# Os01g0681900, Glutamate synthase 1 [NADH], chloroplastic, Oryza sativa [Q0JKD0]

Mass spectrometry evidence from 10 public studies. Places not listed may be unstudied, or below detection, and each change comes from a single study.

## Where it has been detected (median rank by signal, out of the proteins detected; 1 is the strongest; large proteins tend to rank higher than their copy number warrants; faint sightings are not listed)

- cultured cells [no. 24 of 1900 (1 study)]
- leaf (Oryza sativa with Magnaporthe oryzae) [no. 220 of 2300 (1 study)]
- anther [no. 300 of 1700 (1 study)]
- seed [no. 660 of 6000 (1 study)]
- leaf [no. 830 of 6800 (6 studies, 340 to 2500)]
- seedling [no. 950 of 4200 (1 study)]
- shoot (Oryza sativa with Rhizoctonia solani) [no. 1100 of 4300 (1 study)]
- shoot [no. 1400 of 4300 (1 study)]